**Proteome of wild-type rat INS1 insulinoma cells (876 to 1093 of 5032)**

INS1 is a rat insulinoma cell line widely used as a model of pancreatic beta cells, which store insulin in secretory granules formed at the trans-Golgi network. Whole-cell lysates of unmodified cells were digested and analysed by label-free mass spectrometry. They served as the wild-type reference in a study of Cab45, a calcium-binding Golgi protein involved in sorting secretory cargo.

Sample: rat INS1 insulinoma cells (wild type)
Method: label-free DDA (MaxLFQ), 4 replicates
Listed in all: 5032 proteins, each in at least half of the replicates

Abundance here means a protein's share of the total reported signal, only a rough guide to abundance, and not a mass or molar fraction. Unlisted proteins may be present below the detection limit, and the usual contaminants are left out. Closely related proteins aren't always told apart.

{"gene": "Copz1", "protein name": "Coatomer subunit zeta", "share (ppm)": 200}
{"gene": "Srpra", "protein name": "Signal recognition particle receptor subunit alpha", "share (ppm)": 200}
{"gene": "Snap25", "protein name": "Synaptosomal-associated protein 25", "share (ppm)": 190}
{"gene": "Xpo1", "protein name": "Exportin-1", "share (ppm)": 190}
{"gene": "Nmt1", "protein name": "Glycylpeptide N-tetradecanoyltransferase 1", "share (ppm)": 190}
{"gene": "Tsnax", "protein name": "Translin-associated protein X", "share (ppm)": 190}
{"gene": "Apex1", "protein name": "DNA repair nuclease/redox regulator APEX1", "share (ppm)": 190}
{"gene": "Ahcyl2", "protein name": "Adenosylhomocysteinase", "share (ppm)": 190}
{"gene": "U2af1", "protein name": "U2 small nuclear RNA auxiliary factor 1", "share (ppm)": 190}
{"gene": "Calu", "protein name": "Calumenin", "share (ppm)": 190}
{"gene": "Rnf20", "protein name": "E3 ubiquitin protein ligase", "share (ppm)": 190}
{"gene": "Acaa2", "protein name": "3-ketoacyl-CoA thiolase, mitochondrial", "share (ppm)": 190}
{"gene": "Ap2a1", "protein name": "AP-2 complex subunit alpha", "share (ppm)": 190}
{"gene": "Hnrnpll", "protein name": "Heterogeneous nuclear ribonucleoprotein L-like", "share (ppm)": 190}
{"gene": "Ppp1ca", "protein name": "Serine/threonine-protein phosphatase PP1-alpha catalytic subunit", "share (ppm)": 190}
{"gene": "Map2k1", "protein name": "Dual specificity mitogen-activated protein kinase kinase 1", "share (ppm)": 190}
{"gene": "Ddx42", "protein name": "ATP-dependent RNA helicase DDX42", "share (ppm)": 190}
{"gene": "Kiaa1549", "protein name": "KIAA1549 homolog", "share (ppm)": 190}
{"gene": "Btf3l4", "protein name": "Transcription factor BTF3", "share (ppm)": 190}
{"gene": "Eif4a3", "protein name": "Eukaryotic initiation factor 4A-III", "share (ppm)": 190}
{"gene": "Cotl1", "protein name": "Coactosin-like protein", "share (ppm)": 190}
{"gene": "Pls3", "protein name": "Plastin-3", "share (ppm)": 190}
{"gene": "Mt-co2", "protein name": "Cytochrome c oxidase subunit 2", "share (ppm)": 190}
{"gene": "Ubap2", "protein name": "Ubiquitin-associated protein 2", "share (ppm)": 190}
{"gene": "Rps21", "protein name": "Small ribosomal subunit protein eS21", "share (ppm)": 190}
{"gene": "Psma3", "protein name": "Proteasome subunit alpha type-3", "share (ppm)": 190}
{"gene": "Enah", "protein name": "Protein enabled homolog", "share (ppm)": 190}
{"gene": "Ptrh2", "protein name": "", "share (ppm)": 190}
{"gene": "Uqcrfs1", "protein name": "Cytochrome b-c1 complex subunit Rieske, mitochondrial", "share (ppm)": 190}
{"gene": "Hip1", "protein name": "Huntingtin interacting protein 1", "share (ppm)": 190}
{"gene": "Twf1", "protein name": "Twinfilin-1", "share (ppm)": 190}
{"gene": "Papss1", "protein name": "Bifunctional 3'-phosphoadenosine 5'-phosphosulfate synthase 1", "share (ppm)": 190}
{"gene": "Clic4", "protein name": "Chloride intracellular channel protein 4", "share (ppm)": 190}
{"gene": "Glul", "protein name": "Glutamine synthetase", "share (ppm)": 190}
{"gene": "Cpsf6", "protein name": "Cleavage and polyadenylation specificity factor subunit 6", "share (ppm)": 190}
{"gene": "Letm1", "protein name": "Mitochondrial proton/calcium exchanger protein", "share (ppm)": 190}
{"gene": "Stat1", "protein name": "Signal transducer and activator of transcription", "share (ppm)": 180}
{"gene": "Impa1", "protein name": "Inositol monophosphatase 1", "share (ppm)": 180}
{"gene": "Myo1c", "protein name": "Unconventional myosin-Ic", "share (ppm)": 180}
{"gene": "Kpna2", "protein name": "Importin subunit alpha", "share (ppm)": 180}
{"gene": "Ncam1", "protein name": "Neural cell adhesion molecule 1", "share (ppm)": 180}
{"gene": "Lgals2", "protein name": "Galectin-2", "share (ppm)": 180}
{"gene": "Nptn", "protein name": "Neuroplastin", "share (ppm)": 180}
{"gene": "Map2", "protein name": "Microtubule-associated protein 2", "share (ppm)": 180}
{"gene": "Gba", "protein name": "Glucosylceramidase", "share (ppm)": 180}
{"gene": "Tnpo1", "protein name": "Transportin-1", "share (ppm)": 180}
{"gene": "Edc4", "protein name": "Enhancer of mRNA-decapping protein 4", "share (ppm)": 180}
{"gene": "Nop16", "protein name": "Nucleolar protein 16", "share (ppm)": 180}
{"gene": "Afdn", "protein name": "Afadin", "share (ppm)": 180}
{"gene": "Ddx23", "protein name": "RNA helicase", "share (ppm)": 180}
{"gene": "Nomo1", "protein name": "Nodal modulator 1", "share (ppm)": 180}
{"gene": "Blvrb", "protein name": "", "share (ppm)": 180}
{"gene": "Alkbh3", "protein name": "Alpha-ketoglutarate-dependent dioxygenase alkB homolog 3", "share (ppm)": 180}
{"gene": "Ccar1", "protein name": "Cell division cycle and apoptosis regulator protein 1", "share (ppm)": 180}
{"gene": "Pnn", "protein name": "Pinin", "share (ppm)": 180}
{"gene": "Sun1", "protein name": "Sad1 and UNC84 domain containing 1", "share (ppm)": 180}
{"gene": "Eif6", "protein name": "Eukaryotic translation initiation factor 6", "share (ppm)": 180}
{"gene": "Chchd3", "protein name": "Coiled-coil-helix-coiled-coil-helix domain containing 3", "share (ppm)": 180}
{"gene": "Idh3a", "protein name": "Isocitrate dehydrogenase [NAD] subunit alpha, mitochondrial", "share (ppm)": 180}
{"gene": "Atp5f1d", "protein name": "ATP synthase F(1) complex subunit delta, mitochondrial", "share (ppm)": 180}
{"gene": "Ndufs2", "protein name": "NADH dehydrogenase [ubiquinone] iron-sulfur protein 2, mitochondrial", "share (ppm)": 180}
{"gene": "Sun2", "protein name": "Sad1 and UNC84 domain containing 2", "share (ppm)": 180}
{"gene": "Psmd13", "protein name": "26S proteasome non-ATPase regulatory subunit 13", "share (ppm)": 180}
{"gene": "Ddx27", "protein name": "Probable ATP-dependent RNA helicase DDX27", "share (ppm)": 180}
{"gene": "Psmd14", "protein name": "", "share (ppm)": 180}
{"gene": "Atp1a3", "protein name": "Sodium/potassium-transporting ATPase subunit alpha-3", "share (ppm)": 180}
{"gene": "Rab11b", "protein name": "Ras-related protein Rab-11B", "share (ppm)": 180}
{"gene": "Atp13a1", "protein name": "Endoplasmic reticulum transmembrane helix translocase", "share (ppm)": 180}
{"gene": "Ccdc86", "protein name": "Coiled-coil domain-containing protein 86", "share (ppm)": 180}
{"gene": "Aprt", "protein name": "Adenine phosphoribosyltransferase", "share (ppm)": 170}
{"gene": "Git1", "protein name": "ARF GTPase-activating protein GIT1", "share (ppm)": 170}
{"gene": "Ppp3ca", "protein name": "Protein phosphatase 3 catalytic subunit alpha", "share (ppm)": 170}
{"gene": "Acox1", "protein name": "Peroxisomal acyl-coenzyme A oxidase 1", "share (ppm)": 170}
{"gene": "Sh3gl1", "protein name": "Endophilin-A2", "share (ppm)": 170}
{"gene": "Get3", "protein name": "ATPase Get3", "share (ppm)": 170}
{"gene": "Ctnnd1", "protein name": "Catenin delta 1", "share (ppm)": 170}
{"gene": "Sh3glb1", "protein name": "Endophilin-B1", "share (ppm)": 170}
{"gene": "Anxa7", "protein name": "Annexin", "share (ppm)": 170}
{"gene": "Dbnl", "protein name": "Drebrin-like protein", "share (ppm)": 170}
{"gene": "Prkar2a", "protein name": "cAMP-dependent protein kinase type II-alpha regulatory subunit", "share (ppm)": 170}
{"gene": "Polr2b", "protein name": "DNA-directed RNA polymerase", "share (ppm)": 170}
{"gene": "Gtpbp1", "protein name": "GTP-binding protein 1", "share (ppm)": 170}
{"gene": "Tp53bp1", "protein name": "TP53-binding protein 1", "share (ppm)": 170}
{"gene": "Surf1", "protein name": "Surfeit locus protein 1", "share (ppm)": 170}
{"gene": "Gfpt1", "protein name": "Glutamine--fructose-6-phosphate aminotransferase [isomerizing] 1", "share (ppm)": 170}
{"gene": "Scg3", "protein name": "Secretogranin-3", "share (ppm)": 170}
{"gene": "Tnks1bp1", "protein name": "Tankyrase 1 binding protein 1", "share (ppm)": 170}
{"gene": "Ik", "protein name": "Protein Red", "share (ppm)": 170}
{"gene": "Ruvbl2", "protein name": "RuvB-like helicase", "share (ppm)": 170}
{"gene": "Ddx6", "protein name": "Probable ATP-dependent RNA helicase DDX6", "share (ppm)": 170}
{"gene": "Larp7", "protein name": "La-related protein 7", "share (ppm)": 170}
{"gene": "Hmgn1", "protein name": "High-mobility group nucleosome binding domain 1", "share (ppm)": 170}
{"gene": "Nudt5", "protein name": "ADP-sugar pyrophosphatase", "share (ppm)": 170}
{"gene": "Vrk1", "protein name": "Serine/threonine-protein kinase VRK1", "share (ppm)": 170}
{"gene": "Rpn2", "protein name": "Dolichyl-diphosphooligosaccharide--protein glycosyltransferase subunit 2", "share (ppm)": 170}
{"gene": "Tfam", "protein name": "Transcription factor A, mitochondrial", "share (ppm)": 170}
{"gene": "Usp15", "protein name": "Ubiquitin carboxyl-terminal hydrolase 15", "share (ppm)": 170}
{"gene": "Rnpep", "protein name": "Aminopeptidase B", "share (ppm)": 170}
{"gene": "Cars1", "protein name": "Cysteine--tRNA ligase, cytoplasmic", "share (ppm)": 170}
{"gene": "Gss", "protein name": "Glutathione synthetase", "share (ppm)": 170}
{"gene": "Plrg1", "protein name": "Pleiotropic regulator 1", "share (ppm)": 170}
{"gene": "Sec22b", "protein name": "Vesicle-trafficking protein SEC22b", "share (ppm)": 170}
{"gene": "Nat10", "protein name": "RNA cytidine acetyltransferase", "share (ppm)": 170}
{"gene": "Nup85", "protein name": "Nuclear pore complex protein Nup85", "share (ppm)": 170}
{"gene": "Ap2m1", "protein name": "AP-2 complex subunit mu", "share (ppm)": 170}
{"gene": "Nup50", "protein name": "Nuclear pore complex protein Nup50", "share (ppm)": 170}
{"gene": "Lgals3bp", "protein name": "Galectin-3-binding protein", "share (ppm)": 170}
{"gene": "Rtca", "protein name": "RNA 3'-terminal phosphate cyclase", "share (ppm)": 170}
{"gene": "Golgb1", "protein name": "Golgin B1", "share (ppm)": 160}
{"gene": "Rbmxrtl/Rbmxl1", "protein name": "RNA-binding motif protein, X chromosome retrogene-like", "share (ppm)": 160}
{"gene": "Copb2", "protein name": "Coatomer subunit beta'", "share (ppm)": 160}
{"gene": "Nedd4", "protein name": "E3 ubiquitin-protein ligase NEDD4", "share (ppm)": 160}
{"gene": "Mtdh", "protein name": "Protein LYRIC", "share (ppm)": 160}
{"gene": "Myg1", "protein name": "MYG1 exonuclease", "share (ppm)": 160}
{"gene": "Glg1", "protein name": "Golgi apparatus protein 1", "share (ppm)": 160}
{"gene": "Tfg", "protein name": "TRK-fused gene protein", "share (ppm)": 160}
{"gene": "Hmgn2", "protein name": "Non-histone chromosomal protein HMG-17", "share (ppm)": 160}
{"gene": "Eif3f", "protein name": "Eukaryotic translation initiation factor 3 subunit F", "share (ppm)": 160}
{"gene": "Ube2m", "protein name": "", "share (ppm)": 160}
{"gene": "Eif4g2", "protein name": "", "share (ppm)": 160}
{"gene": "Fnbp1l", "protein name": "Formin-binding protein 1-like", "share (ppm)": 160}
{"gene": "Rprd1b", "protein name": "Regulation of nuclear pre-mRNA domain-containing protein", "share (ppm)": 160}
{"gene": "Spag9", "protein name": "C-Jun-amino-terminal kinase-interacting protein 4", "share (ppm)": 160}
{"gene": "Adsl", "protein name": "Adenylosuccinate lyase", "share (ppm)": 160}
{"gene": "Ubxn4", "protein name": "UBX domain-containing protein 4", "share (ppm)": 160}
{"gene": "Cox6a1", "protein name": "Cytochrome c oxidase subunit 6A1, mitochondrial", "share (ppm)": 160}
{"gene": "Zfp207", "protein name": "RCG33491, isoform CRA_b", "share (ppm)": 160}
{"gene": "Ank3", "protein name": "Ankyrin-3", "share (ppm)": 160}
{"gene": "Vps29", "protein name": "Vacuolar protein sorting-associated protein 29", "share (ppm)": 160}
{"gene": "App", "protein name": "Amyloid-beta precursor protein", "share (ppm)": 160}
{"gene": "Map7", "protein name": "Microtubule-associated protein 7", "share (ppm)": 160}
{"gene": "Ubxn1", "protein name": "UBX domain-containing protein 1", "share (ppm)": 160}
{"gene": "Dnajc9", "protein name": "DnaJ homolog subfamily C member 9", "share (ppm)": 160}
{"gene": "Etfdh", "protein name": "Electron transfer flavoprotein-ubiquinone oxidoreductase, mitochondrial", "share (ppm)": 160}
{"gene": "Sf3a2", "protein name": "Splicing factor 3A subunit 2", "share (ppm)": 160}
{"gene": "Pmpca", "protein name": "Mitochondrial-processing peptidase subunit alpha", "share (ppm)": 160}
{"gene": "Ro60", "protein name": "RNA-binding protein RO60", "share (ppm)": 160}
{"gene": "Ggh", "protein name": "Gamma-glutamyl hydrolase", "share (ppm)": 160}
{"gene": "Ctps1", "protein name": "CTP synthase", "share (ppm)": 160}
{"gene": "Picalm", "protein name": "Phosphatidylinositol-binding clathrin assembly protein", "share (ppm)": 160}
{"gene": "Hid1", "protein name": "HID1 domain containing", "share (ppm)": 160}
{"gene": "Kif4a", "protein name": "Kinesin-like protein", "share (ppm)": 160}
{"gene": "Snrpg", "protein name": "Small nuclear ribonucleoprotein G", "share (ppm)": 160}
{"gene": "Ptbp3", "protein name": "Polypyrimidine tract binding protein 3", "share (ppm)": 160}
{"gene": "Rock1", "protein name": "Rho-associated protein kinase 1", "share (ppm)": 160}
{"gene": "Ube2n", "protein name": "Ubiquitin-conjugating enzyme E2 N", "share (ppm)": 160}
{"gene": "Psmb6", "protein name": "Proteasome subunit beta type-6", "share (ppm)": 160}
{"gene": "Sardh", "protein name": "Sarcosine dehydrogenase, mitochondrial", "share (ppm)": 160}
{"gene": "Rbp1", "protein name": "Retinol-binding protein 1", "share (ppm)": 160}
{"gene": "Dkc1", "protein name": "H/ACA ribonucleoprotein complex subunit DKC1", "share (ppm)": 160}
{"gene": "Dnajb11", "protein name": "DnaJ homolog subfamily B member 11", "share (ppm)": 160}
{"gene": "Eea1", "protein name": "Early endosome antigen 1", "share (ppm)": 160}
{"gene": "Rab18", "protein name": "Ras-related protein Rab-18", "share (ppm)": 160}
{"gene": "Nup93", "protein name": "Nuclear pore complex protein Nup93", "share (ppm)": 160}
{"gene": "Pcmt1", "protein name": "Protein-L-isoaspartate(D-aspartate) O-methyltransferase", "share (ppm)": 160}
{"gene": "Srp54", "protein name": "Signal recognition particle subunit SRP54", "share (ppm)": 160}
{"gene": "Mecp2", "protein name": "Methyl-CpG-binding protein 2", "share (ppm)": 160}
{"gene": "Zfr", "protein name": "Zinc finger RNA-binding protein", "share (ppm)": 150}
{"gene": "Ddx18", "protein name": "ATP-dependent RNA helicase", "share (ppm)": 150}
{"gene": "Fabp3", "protein name": "Fatty acid-binding protein, heart", "share (ppm)": 150}
{"gene": "Rnh1", "protein name": "Ribonuclease inhibitor", "share (ppm)": 150}
{"gene": "Nrdc", "protein name": "Nardilysin", "share (ppm)": 150}
{"gene": "Pycr3", "protein name": "Pyrroline-5-carboxylate reductase 3", "share (ppm)": 150}
{"gene": "Enpp5", "protein name": "Ectonucleotide pyrophosphatase/phosphodiesterase family member 5", "share (ppm)": 150}
{"gene": "Rdx", "protein name": "Radixin", "share (ppm)": 150}
{"gene": "Adh5", "protein name": "Alcohol dehydrogenase class-3", "share (ppm)": 150}
{"gene": "Gtpbp4", "protein name": "Nucleolar GTP-binding protein 1", "share (ppm)": 150}
{"gene": "Grb2", "protein name": "Growth factor receptor-bound protein 2", "share (ppm)": 150}
{"gene": "Nfs1", "protein name": "Cysteine desulfurase", "share (ppm)": 150}
{"gene": "Dut", "protein name": "Deoxyuridine 5'-triphosphate nucleotidohydrolase", "share (ppm)": 150}
{"gene": "Kif27", "protein name": "Kinesin-like protein KIF27", "share (ppm)": 150}
{"gene": "Gnai2", "protein name": "Guanine nucleotide-binding protein G(i) subunit alpha-2", "share (ppm)": 150}
{"gene": "Pitpnb", "protein name": "Phosphatidylinositol transfer protein beta isoform", "share (ppm)": 150}
{"gene": "Sdcbp", "protein name": "Syntenin-1", "share (ppm)": 150}
{"gene": "Grsf1", "protein name": "G-rich sequence factor 1", "share (ppm)": 150}
{"gene": "Bcam", "protein name": "Basal cell adhesion molecule", "share (ppm)": 150}
{"gene": "Akap13", "protein name": "A-kinase anchor protein 13", "share (ppm)": 150}
{"gene": "Hprt1", "protein name": "Hypoxanthine-guanine phosphoribosyltransferase", "share (ppm)": 150}
{"gene": "Magohb", "protein name": "Mago homolog B, exon junction complex subunit", "share (ppm)": 150}
{"gene": "Oga", "protein name": "Protein O-GlcNAcase", "share (ppm)": 150}
{"gene": "Esrp1", "protein name": "Epithelial splicing regulatory protein 1", "share (ppm)": 150}
{"gene": "Hexb", "protein name": "Beta-hexosaminidase subunit beta", "share (ppm)": 150}
{"gene": "Ppat", "protein name": "Amidophosphoribosyltransferase", "share (ppm)": 150}
{"gene": "Fam50a", "protein name": "Family with sequence similarity 50, member A", "share (ppm)": 150}
{"gene": "Fhdc1", "protein name": "FH2 domain-containing protein 1", "share (ppm)": 150}
{"gene": "Sugt1", "protein name": "Protein SGT1 homolog", "share (ppm)": 150}
{"gene": "Adss", "protein name": "Adenylosuccinate synthetase isozyme 2", "share (ppm)": 150}
{"gene": "Zc3hav1", "protein name": "Zinc finger CCCH-type antiviral protein 1", "share (ppm)": 150}
{"gene": "Arsb", "protein name": "Arylsulfatase B", "share (ppm)": 150}
{"gene": "Carhsp1", "protein name": "Calcium-regulated heat stable protein 1", "share (ppm)": 150}
{"gene": "Glod4", "protein name": "Glyoxalase domain-containing protein 4", "share (ppm)": 150}
{"gene": "Etf1", "protein name": "Eukaryotic peptide chain release factor subunit 1", "share (ppm)": 150}
{"gene": "Synj1", "protein name": "Synaptojanin-1", "share (ppm)": 150}
{"gene": "Ndufa9", "protein name": "NADH dehydrogenase [ubiquinone] 1 alpha subcomplex subunit 9, mitochondrial", "share (ppm)": 150}
{"gene": "Mccc2", "protein name": "Methylcrotonoyl-CoA carboxylase beta chain, mitochondrial", "share (ppm)": 150}
{"gene": "Sec24d", "protein name": "SEC24 homolog D, COPII coat complex component", "share (ppm)": 150}
{"gene": "Gipc2", "protein name": "PDZ domain-containing protein GIPC2", "share (ppm)": 150}
{"gene": "Rps6ka3", "protein name": "Ribosomal protein S6 kinase", "share (ppm)": 150}
{"gene": "Actl6a", "protein name": "Actin-like protein 6A", "share (ppm)": 150}
{"gene": "Ssrp1", "protein name": "FACT complex subunit SSRP1", "share (ppm)": 150}
{"gene": "Ndrg3", "protein name": "Protein NDRG3", "share (ppm)": 150}
{"gene": "Rbm25l1", "protein name": "", "share (ppm)": 140}
{"gene": "Trim25", "protein name": "E3 ubiquitin/ISG15 ligase TRIM25", "share (ppm)": 140}
{"gene": "Rap1gap2", "protein name": "RAP1 GTPase activating protein 2", "share (ppm)": 140}
{"gene": "Rad23b", "protein name": "UV excision repair protein RAD23 homolog B", "share (ppm)": 140}
{"gene": "Arfgef3", "protein name": "ARFGEF family member 3", "share (ppm)": 140}
{"gene": "Afg2a", "protein name": "AFG2 AAA ATPase homolog A", "share (ppm)": 140}
{"gene": "Dlst", "protein name": "Dihydrolipoyllysine-residue succinyltransferase component of 2-oxoglutarate dehydrogenase complex, mitochondrial", "share (ppm)": 140}
{"gene": "Ppp1r12a", "protein name": "Protein phosphatase 1 regulatory subunit 12A", "share (ppm)": 140}
{"gene": "Arpc2", "protein name": "Actin-related protein 2/3 complex subunit 2", "share (ppm)": 140}
{"gene": "Cat", "protein name": "Catalase", "share (ppm)": 140}
{"gene": "Atl2", "protein name": "Atlastin GTPase 2", "share (ppm)": 140}
{"gene": "Ccdc6", "protein name": "Coiled-coil domain containing 6", "share (ppm)": 140}
{"gene": "Acss2", "protein name": "Propionate--CoA ligase", "share (ppm)": 140}
{"gene": "Psmd5", "protein name": "26S proteasome non-ATPase regulatory subunit 5", "share (ppm)": 140}
{"gene": "Atp6v0d1", "protein name": "V-type proton ATPase subunit", "share (ppm)": 140}
{"gene": "Tpd52l2", "protein name": "Tumor protein D54", "share (ppm)": 140}
{"gene": "Poldip3", "protein name": "Polymerase delta-interacting protein 3", "share (ppm)": 140}